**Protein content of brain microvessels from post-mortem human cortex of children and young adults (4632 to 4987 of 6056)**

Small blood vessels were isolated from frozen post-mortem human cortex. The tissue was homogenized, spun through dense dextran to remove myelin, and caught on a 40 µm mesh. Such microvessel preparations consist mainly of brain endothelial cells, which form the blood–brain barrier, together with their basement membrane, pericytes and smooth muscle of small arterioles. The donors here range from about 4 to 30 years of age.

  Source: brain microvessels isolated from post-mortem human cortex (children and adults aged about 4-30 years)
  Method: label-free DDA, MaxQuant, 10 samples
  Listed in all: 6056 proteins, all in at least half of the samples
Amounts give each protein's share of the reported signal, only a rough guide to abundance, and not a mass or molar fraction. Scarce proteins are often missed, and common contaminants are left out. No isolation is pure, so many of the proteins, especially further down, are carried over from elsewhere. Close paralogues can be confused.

| rank | gene | amount (ppm) | known location |
| --- | --- | --- | --- |
| 4632 | NDC1 | 2 | nucleus and nuclear pore complex |
| 4633 | PHF1 | 2 | nucleus and cytoplasm |
| 4634 | STAU2 | 2 | cytoplasm and nucleus |
| 4635 | PPIL4 | 2 | nucleus |
| 4636 | PRPF39 | 2 | nucleus |
| 4637 | COMMD9 | 2 | nucleus and cytoplasmic vesicle |
| 4638 | TBC1D10A | 2 | cell projection and microvillus |
| 4639 | UBLCP1 | 2 | nucleus |
| 4640 | BRSK1 | 2 | cytoplasm and nucleus |
| 4641 | ULK3 | 2 | cytoplasm |
| 4642 | ABCA3 | 2 | endosome and multivesicular body membrane |
| 4643 | PPP2R2C | 2 |  |
| 4644 | NIT2 | 2 | cytoplasm |
| 4645 | EXOSC2 | 2 | cytoplasm and nucleus |
| 4646 | MINDY1 | 2 |  |
| 4647 | PAK2 | 2 | cytoplasm and nucleus |
| 4648 | LRRC40 | 2 |  |
| 4649 | TTC9B | 2 |  |
| 4650 | FTO | 2 | nucleus and cytoplasm |
| 4651 | DR1 | 2 | nucleus |
| 4652 | GABRG2 | 2 | postsynaptic cell membrane and cell membrane |
| 4653 | EPHB2 | 2 | cell membrane and cell projection |
| 4654 | WASHC3 | 2 | early endosome |
| 4655 | PTPRB | 2 | membrane |
| 4656 | IPO8 | 1.9 | cytoplasm and nucleus |
| 4657 | KIF21B | 1.9 | cytoplasm and cytoskeleton |
| 4658 | NAP1L5 | 1.9 | nucleus |
| 4659 | GPCPD1 | 1.9 | cytoplasm and cytosol |
| 4660 | CDK9 | 1.9 | nucleus and cytoplasm |
| 4661 | RGS12 | 1.9 | nucleus and cytoplasm |
| 4662 | ARFRP1 | 1.9 | Golgi |
| 4663 | POM121C/POM121 | 1.9 | nucleus and nuclear pore complex |
| 4664 | RNF11 | 1.9 | early endosome and recycling endosome |
| 4665 | ANKHD1 | 1.9 | cytoplasm |
| 4666 | SLC25A51 | 1.9 | mitochondrion |
| 4667 | LIPA | 1.9 | lysosome |
| 4668 | SMAP1 | 1.9 | cell membrane |
| 4669 | ALDH1B1 | 1.9 | mitochondrion |
| 4670 | FOXK2 | 1.9 | nucleus and cytoplasm |
| 4671 | CLVS1 | 1.9 | Golgi and cytoplasmic vesicle |
| 4672 | SAMD1 | 1.9 | nucleus and chromosome |
| 4673 | IGLON5 | 1.9 | secreted |
| 4674 | GPR158 | 1.9 | cell membrane and postsynaptic cell membrane |
| 4675 | CNOT7 | 1.9 | nucleus and cytoplasm |
| 4676 | FBXO44 | 1.9 |  |
| 4677 | CDK14 | 1.9 | cell membrane and cytoplasm |
| 4678 | FER | 1.9 | cytoplasm and cytoskeleton |
| 4679 | EXD2 | 1.9 | mitochondrion and nucleus |
| 4680 | QPCTL | 1.9 | Golgi |
| 4681 | SPATA20 | 1.9 | secreted |
| 4682 | ZKSCAN1 | 1.9 | nucleus |
| 4683 | NDUFA1 | 1.9 | mitochondrion |
| 4684 | TCOF1 | 1.9 | nucleus and nucleolus |
| 4685 | MMUT | 1.9 | mitochondrion and cytoplasm |
| 4686 | DOP1B | 1.9 | early endosome membrane and Golgi |
| 4687 | TIMP2 | 1.9 | secreted |
| 4688 | HSF1 | 1.9 | nucleus and cytoplasm |
| 4689 | FNBP1 | 1.9 | cytoplasm and cytoskeleton |
| 4690 | ZER1 | 1.9 |  |
| 4691 | SAMD4B | 1.9 | cytoplasm and nucleus |
| 4692 | MSI1 | 1.9 | cytoplasm and nucleus |
| 4693 | CALCOCO1 | 1.9 | cytoplasm and nucleus |
| 4694 | ACOX2 | 1.9 | peroxisome |
| 4695 | FAM20B | 1.9 | Golgi |
| 4696 | SPG11 | 1.9 | cytoplasm and cytosol |
| 4697 | PLCL1 | 1.9 | cytoplasm |
| 4698 | FBXL20 | 1.9 | cytoplasm |
| 4699 | WTAP | 1.9 | nucleus and nucleoplasm |
| 4700 | MAIP1 | 1.9 | mitochondrion |
| 4701 | CTDNEP1 | 1.9 | endoplasmic reticulum and nucleus |
| 4702 | SP1 | 1.9 | nucleus and cytoplasm |
| 4703 | FSTL1 | 1.9 | secreted |
| 4704 | TBC1D5 | 1.9 | endosome membrane and cytoplasmic vesicle |
| 4705 | CRIP1 | 1.9 |  |
| 4706 | RIN2 | 1.9 | cytoplasm |
| 4707 | HEATR3 | 1.9 |  |
| 4708 | KAT6A | 1.9 | nucleus and nucleolus |
| 4709 | PLXNC1 | 1.9 | membrane |
| 4710 | NAB2 | 1.9 | nucleus |
| 4711 | DRP2 | 1.8 | postsynaptic density and cell projection |
| 4712 | LSM4 | 1.8 | nucleus |
| 4713 | KNG1 | 1.8 | secreted and extracellular space |
| 4714 | UNC119B | 1.8 | cell projection and cilium |
| 4715 | CDC42SE2 | 1.8 | cytoplasm and cytoskeleton |
| 4716 | PPP1R8 | 1.8 | nucleus and cytoplasm |
| 4717 | SGK3 | 1.8 | cytoplasmic vesicle and early endosome |
| 4718 | DHH | 1.8 | cell membrane and endoplasmic reticulum |
| 4719 | PRR36 | 1.8 |  |
| 4720 | MLYCD | 1.8 | cytoplasm and mitochondrion |
| 4721 | FMO3 | 1.8 | microsome membrane and endoplasmic reticulum |
| 4722 | CDK18 | 1.8 |  |
| 4723 | PFDN5 | 1.8 | nucleus and cytoplasm |
| 4724 | XRRA1 | 1.8 | cytoplasm and nucleus |
| 4725 | IMPA1 | 1.8 | cytoplasm |
| 4726 | PNMA8B | 1.8 |  |
| 4727 | ADCY1 | 1.8 | membrane and cell membrane |
| 4728 | PRRT1 | 1.8 | cell membrane and synapse |
| 4729 | DARS2 | 1.8 | mitochondrion |
| 4730 | ZBTB47 | 1.8 | nucleus |
| 4731 | USP53 | 1.8 | cell junction and tight junction |
| 4732 | DDR2 | 1.8 | cell membrane |
| 4733 | ATM | 1.8 | nucleus and cytoplasmic vesicle |
| 4734 | GSS | 1.8 |  |
| 4735 | TBC1D1 | 1.8 | nucleus |
| 4736 | CISD3 | 1.8 | mitochondrion |
| 4737 | HIGD1B | 1.8 | membrane |
| 4738 | DCP1A | 1.8 | cytoplasm and p-body |
| 4739 | HDAC3 | 1.8 | nucleus and chromosome |
| 4740 | C6orf120 | 1.8 | secreted |
| 4741 | SERINC3 | 1.8 | cell membrane and Golgi |
| 4742 | SEZ6 | 1.8 | cell membrane |
| 4743 | TBC1D12 | 1.8 | endosome |
| 4744 | CDC34 | 1.8 | cytoplasm and nucleus |
| 4745 | SLCO2A1 | 1.8 | cell membrane and basal cell membrane |
| 4746 | PDK1 | 1.8 | mitochondrion |
| 4747 | MFSD4A | 1.8 | membrane |
| 4748 | NAV1 | 1.8 | cytoplasm and cytoskeleton |
| 4749 | DOC2A | 1.8 | lysosome and cytoplasmic vesicle |
| 4750 | ARHGEF18 | 1.8 | cytoplasm and cytoskeleton |
| 4751 | SRBD1 | 1.8 |  |
| 4752 | ZMYND8 | 1.8 | nucleus and chromosome |
| 4753 | FRZB | 1.8 | secreted |
| 4754 | ZC2HC1A | 1.8 |  |
| 4755 | OTUD6B | 1.8 |  |
| 4756 | PRR14L | 1.8 |  |
| 4757 | WDR36 | 1.8 | nucleus and nucleolus |
| 4758 | TXNRD1 | 1.8 | cytoplasm and nucleus |
| 4759 | TEX264 | 1.8 | endoplasmic reticulum and cytoplasmic vesicle |
| 4760 | BNIP1 | 1.8 | endoplasmic reticulum and mitochondrion |
| 4761 | TMEM208 | 1.8 | endoplasmic reticulum |
| 4762 | NMRAL1 | 1.8 | cytoplasm and perinuclear region |
| 4763 | PAN2 | 1.7 | cytoplasm and p-body |
| 4764 | SELENOI | 1.7 | endoplasmic reticulum |
| 4765 | USP47 | 1.7 | cytoplasm |
| 4766 | SLC43A3 | 1.7 | basolateral cell membrane |
| 4767 | MVB12B | 1.7 | endosome and late endosome membrane |
| 4768 | HPS6 | 1.7 | microsome membrane and cytoplasm |
| 4769 | PDE8A | 1.7 |  |
| 4770 | LRRC14 | 1.7 | cytoplasm |
| 4771 | ITPKB | 1.7 | cytoplasm and cytoskeleton |
| 4772 | ZSWIM8 | 1.7 | cytoplasm and cytosol |
| 4773 | PLEKHG5 | 1.7 | cytoplasm and perinuclear region |
| 4774 | HABP4 | 1.7 | nucleus and cytoplasm |
| 4775 | AMOTL2 | 1.7 | recycling endosome and cytoplasm |
| 4776 | BNIP3 | 1.7 | mitochondrion |
| 4777 | SERPINI1 | 1.7 | secreted and cytoplasmic vesicle |
| 4778 | GPX8 | 1.7 | membrane |
| 4779 | GABRB3 | 1.7 | postsynaptic cell membrane and cell membrane |
| 4780 | SHARPIN | 1.7 | cytoplasm and cytosol |
| 4781 | KAT7 | 1.7 | nucleus and chromosome |
| 4782 | ABCC4 | 1.7 | basolateral cell membrane and apical cell membrane |
| 4783 | CTSA | 1.7 | lysosome |
| 4784 | ZSCAN18 | 1.7 | nucleus |
| 4785 | SLC35E1 | 1.7 | membrane |
| 4786 | LSM12 | 1.7 | cytoplasm |
| 4787 | GABPB1 | 1.7 | nucleus |
| 4788 | HSPA14 | 1.7 | cytoplasm and cytosol |
| 4789 | CAST | 1.7 |  |
| 4790 | CUL7 | 1.7 | cytoplasm and cytoskeleton |
| 4791 | CARS1 | 1.7 | cytoplasm |
| 4792 | OSBPL5 | 1.7 | endoplasmic reticulum |
| 4793 | VEZF1 | 1.7 | nucleus |
| 4794 | YIPF4 | 1.7 | Golgi |
| 4795 | P2RY14 | 1.7 | cell membrane |
| 4796 | SEC14L2 | 1.7 | cytoplasm and nucleus |
| 4797 | TIPRL | 1.7 | cytoplasm |
| 4798 | PISD | 1.7 | mitochondrion and cytoplasm |
| 4799 | RBMXL1 | 1.7 | nucleus |
| 4800 | B4GALT1 | 1.7 | Golgi and cell membrane |
| 4801 | SLITRK1 | 1.7 | membrane and secreted |
| 4802 | MTMR14 | 1.7 | cytoplasm |
| 4803 | RRS1 | 1.7 | nucleus and nucleolus |
| 4804 | AKAP1 | 1.7 | mitochondrion |
| 4805 | IGKV3-11/IGKV3D-11 | 1.7 | secreted and cell membrane |
| 4806 | TUSC3 | 1.7 | endoplasmic reticulum |
| 4807 | SNX12 | 1.7 | membrane |
| 4808 | TSPAN13 | 1.7 | membrane |
| 4809 | USP54 | 1.7 |  |
| 4810 | SNX33 | 1.7 | cytoplasm and cytosol |
| 4811 | HAPLN4 | 1.7 | secreted and extracellular space |
| 4812 | CNIH1 | 1.7 | endoplasmic reticulum and Golgi |
| 4813 | SSU72 | 1.7 | nucleus and cytoplasm |
| 4814 | DPP8 | 1.7 | cytoplasm |
| 4815 | MRPS18A | 1.7 | mitochondrion |
| 4816 | NUDCD2 | 1.7 | chromosome and centromere |
| 4817 | GORASP2 | 1.7 | Golgi and endoplasmic reticulum |
| 4818 | TMEM179B | 1.7 | membrane |
| 4819 | THBS2 | 1.7 |  |
| 4820 | AKAP13 | 1.7 | cytoplasm and cytosol |
| 4821 | SPRYD4 | 1.7 |  |
| 4822 | RGPD3 | 1.7 |  |
| 4823 | LAMTOR5 | 1.7 | lysosome and cytoplasm |
| 4824 | KMT2D | 1.7 | nucleus |
| 4825 | ANP32B | 1.7 | nucleus and cytoplasm |
| 4826 | HERC2 | 1.7 | cytoplasm and cytoskeleton |
| 4827 | SLC7A11 | 1.6 | cell membrane and cell projection |
| 4828 | TMEM9 | 1.6 | lysosome and late endosome membrane |
| 4829 | GLT8D1 | 1.6 | membrane |
| 4830 | WDR54 | 1.6 | vesicle and cytoplasm |
| 4831 | PLA2G4C | 1.6 | cell membrane and endoplasmic reticulum |
| 4832 | FAM210A | 1.6 | membrane and mitochondrion |
| 4833 | MAPK7 | 1.6 | cytoplasm and nucleus |
| 4834 | CFH | 1.6 | secreted |
| 4835 | RPL7L1 | 1.6 |  |
| 4836 | PABIR1 | 1.6 | nucleus and cytoplasm |
| 4837 | DGKQ | 1.6 | cytoplasm and cytosol |
| 4838 | PRRC2B | 1.6 |  |
| 4839 | PDPR | 1.6 | mitochondrion |
| 4840 | ATP10A | 1.6 | cell membrane and endoplasmic reticulum |
| 4841 | ZC3H11A | 1.6 | nucleus |
| 4842 | RABEP2 | 1.6 | cytoplasm and early endosome |
| 4843 | PDP1 | 1.6 | mitochondrion |
| 4844 | TAMM41 | 1.6 | mitochondrion |
| 4845 | KDR | 1.6 | cell junction and endoplasmic reticulum |
| 4846 | SERPINF1 | 1.6 | secreted and melanosome |
| 4847 | TAMALIN | 1.6 | cytoplasm and perinuclear region |
| 4848 | VAV1 | 1.6 |  |
| 4849 | ECM2 | 1.6 | secreted and extracellular space |
| 4850 | DIAPH2 | 1.6 | cytoplasm and cytosol |
| 4851 | CIZ1 | 1.6 | nucleus |
| 4852 | TUBGCP4 | 1.6 | cytoplasm and cytoskeleton |
| 4853 | HCFC2 | 1.6 | cytoplasm and nucleus |
| 4854 | DCX | 1.6 | cytoplasm and cell projection |
| 4855 | FBXL18 | 1.6 |  |
| 4856 | GEMIN2 | 1.6 | nucleus and gem |
| 4857 | MGP | 1.6 | secreted |
| 4858 | SNX30 | 1.6 | early endosome membrane |
| 4859 | TJAP1 | 1.6 | Golgi and cell junction |
| 4860 | ISY1 | 1.6 | nucleus |
| 4861 | PDK2 | 1.6 | mitochondrion |
| 4862 | INTS14 | 1.6 | nucleus |
| 4863 | PNMA1 | 1.6 | nucleus and nucleolus |
| 4864 | ORC5 | 1.6 | nucleus and chromosome |
| 4865 | SSC5D | 1.6 | secreted and cytoplasm |
| 4866 | BRD2 | 1.6 | nucleus and chromosome |
| 4867 | SNPH | 1.6 | membrane and synapse |
| 4868 | TRIM33 | 1.6 | nucleus |
| 4869 | PCMTD1 | 1.6 | cytoplasm and membrane |
| 4870 | ANAPC2 | 1.6 |  |
| 4871 | THAP11 | 1.6 | nucleus and cytoplasm |
| 4872 | ACOX3 | 1.6 | peroxisome |
| 4873 | SLC25A42 | 1.6 | mitochondrion |
| 4874 | RSPRY1 | 1.6 | secreted |
| 4875 | CACNG3 | 1.6 | membrane |
| 4876 | KCNJ10 | 1.6 | membrane and basolateral cell membrane |
| 4877 | ERMAP | 1.6 | cell membrane and cytoplasm |
| 4878 | USP22 | 1.6 | nucleus and cytoplasm |
| 4879 | HSPBP1 | 1.6 |  |
| 4880 | MRPL45 | 1.6 | mitochondrion |
| 4881 | H7C417 | 1.6 |  |
| 4882 | UBAC1 | 1.6 | cytoplasm |
| 4883 | TIAM1 | 1.6 | cell junction and cell membrane |
| 4884 | MRTO4 | 1.6 | nucleus and nucleolus |
| 4885 | ANKRD54 | 1.6 | nucleus and cytoplasm |
| 4886 | TRIM46 | 1.6 | cell projection and axon |
| 4887 | HIGD2A | 1.5 | mitochondrion |
| 4888 | SIPA1L1 | 1.5 | cytoplasm and cytoskeleton |
| 4889 | STRADA | 1.5 | nucleus and cytoplasm |
| 4890 | DSTYK | 1.5 | cytoplasm and cell membrane |
| 4891 | BOLA2 | 1.5 | cytoplasm and nucleus |
| 4892 | SLC66A2 | 1.5 | membrane |
| 4893 | ARHGDIB | 1.5 | cytoplasm and cytosol |
| 4894 | NADK2 | 1.5 | mitochondrion |
| 4895 | RRP1 | 1.5 | nucleus and nucleolus |
| 4896 | TNFAIP2 | 1.5 |  |
| 4897 | LDHC | 1.5 | cytoplasm |
| 4898 | ARRB1 | 1.5 | cytoplasm and nucleus |
| 4899 | ADAMTSL3 | 1.5 | secreted and extracellular space |
| 4900 | CREBBP | 1.5 | cytoplasm and nucleus |
| 4901 | MGAT2 | 1.5 | Golgi |
| 4902 | RABL2B/RABL2A | 1.5 | cytoplasm and cytoskeleton |
| 4903 | TRIQK | 1.5 | endoplasmic reticulum |
| 4904 | RBM27 | 1.5 | cytoplasm and nucleus |
| 4905 | XPO4 | 1.5 | cytoplasm and nucleus |
| 4906 | MICU1 | 1.5 | mitochondrion |
| 4907 | KIFBP | 1.5 | cytoplasm and cytoskeleton |
| 4908 | PCNA | 1.5 | nucleus |
| 4909 | RAMP2 | 1.5 | cell membrane |
| 4910 | PLEKHA5 | 1.5 | cytoplasm |
| 4911 | LRRC73 | 1.5 |  |
| 4912 | DUSP3 | 1.5 | nucleus and cytoplasm |
| 4913 | SMC2 | 1.5 | nucleus and cytoplasm |
| 4914 | WNK2 | 1.5 | cytoplasm and cell membrane |
| 4915 | SPIRE1 | 1.5 | cytoplasm and cytoskeleton |
| 4916 | MIDEAS | 1.5 | nucleus |
| 4917 | DDR1 | 1.5 | cell membrane and secreted |
| 4918 | FGF1 | 1.5 | secreted and cytoplasm |
| 4919 | NAA30 | 1.5 | cytoplasm and nucleus |
| 4920 | ANKLE2 | 1.5 | endoplasmic reticulum |
| 4921 | CLEC3B | 1.5 | secreted |
| 4922 | PIKFYVE | 1.5 | endosome membrane and early endosome membrane |
| 4923 | LSM7 | 1.5 | nucleus |
| 4924 | MEN1 | 1.5 | nucleus |
| 4925 | FRMD6 | 1.5 | cytoplasm and cell membrane |
| 4926 | ACTR5 | 1.5 | nucleus and cytoplasm |
| 4927 | RBM5 | 1.5 | nucleus |
| 4928 | GCC2 | 1.5 | cytoplasm and Golgi |
| 4929 | ZNF22 | 1.5 | nucleus |
| 4930 | ARMC9 | 1.5 | cytoplasm and cytoskeleton |
| 4931 | TMEM9B | 1.5 | lysosome and early endosome membrane |
| 4932 | GATAD2A | 1.5 | nucleus and chromosome |
| 4933 | DNAJB12 | 1.5 | endoplasmic reticulum and nucleus |
| 4934 | GTF3C5 | 1.5 | nucleus |
| 4935 | FGR | 1.5 | cell membrane and cell projection |
| 4936 | IREB2 | 1.5 | cytoplasm |
| 4937 | LUC7L | 1.5 |  |
| 4938 | VMA22 | 1.5 | endosome and lysosome |
| 4939 | ZFYVE16 | 1.5 | cytoplasm and early endosome membrane |
| 4940 | CDK2 | 1.5 | cytoplasm and cytoskeleton |
| 4941 | PRPF18 | 1.5 | nucleus |
| 4942 | LDLRAP1 | 1.5 | cytoplasm |
| 4943 | VWA2 | 1.5 | secreted |
| 4944 | MBOAT2 | 1.5 | endoplasmic reticulum |
| 4945 | DAGLB | 1.5 | cell membrane |
| 4946 | DPP7 | 1.5 | lysosome and cytoplasmic vesicle |
| 4947 | TMEM209 | 1.4 | membrane and nucleus |
| 4948 | TMEM38A | 1.4 | sarcoplasmic reticulum membrane and nucleus |
| 4949 | GPX7 | 1.4 | secreted |
| 4950 | COG5 | 1.4 | cytoplasm and cytosol |
| 4951 | ARHGAP4 | 1.4 | cytoplasm |
| 4952 | AMDHD2 | 1.4 |  |
| 4953 | TRMT2A | 1.4 | cytoplasm and cytosol |
| 4954 | LRRC1 | 1.4 | cytoplasm and membrane |
| 4955 | STARD13 | 1.4 | cytoplasm and membrane |
| 4956 | MTRES1 | 1.4 | mitochondrion |
| 4957 | LRRC4B | 1.4 | membrane and presynaptic cell membrane |
| 4958 | MRPL55 | 1.4 | mitochondrion |
| 4959 | PDS5A | 1.4 | nucleus |
| 4960 | COMMD8 | 1.4 | cytoplasm and nucleus |
| 4961 | USF1 | 1.4 | nucleus |
| 4962 | CEP68 | 1.4 | cytoplasm and cytoskeleton |
| 4963 | NUP35 | 1.4 | nucleus and nuclear pore complex |
| 4964 | NCBP2 | 1.4 | nucleus and cytoplasm |
| 4965 | AAR2 | 1.4 |  |
| 4966 | GRIA1 | 1.4 | cell membrane and endoplasmic reticulum |
| 4967 | LRRTM1 | 1.4 | cell membrane and postsynaptic cell membrane |
| 4968 | UTP20 | 1.4 | nucleus and nucleolus |
| 4969 | TRIM65 | 1.4 | cytoplasm |
| 4970 | CARHSP1 | 1.4 | cytoplasm and p-body |
| 4971 | CHRM1 | 1.4 | cell membrane and postsynaptic cell membrane |
| 4972 | GRM5 | 1.4 | cell membrane |
| 4973 | CCDC61 | 1.4 | cytoplasm and cytoskeleton |
| 4974 | BLM | 1.4 | nucleus |
| 4975 | MYL6B | 1.4 |  |
| 4976 | COIL | 1.4 | nucleus and cajal body |
| 4977 | FADD | 1.4 | cytoplasm |
| 4978 | ZYG11B | 1.4 | cytoplasm |
| 4979 | YPEL5 | 1.4 | nucleus and cytoplasm |
| 4980 | SCAP | 1.4 | endoplasmic reticulum and Golgi |
| 4981 | RAB24 | 1.4 | cytoplasm and cytosol |
| 4982 | LMO7 | 1.4 |  |
| 4983 | APOC2 | 1.4 | secreted |
| 4984 | HSD17B7 | 1.4 | endoplasmic reticulum |
| 4985 | BPGM | 1.4 |  |
| 4986 | HIGD1A | 1.4 | mitochondrion |
| 4987 | CACNB3 | 1.4 | cytoplasm |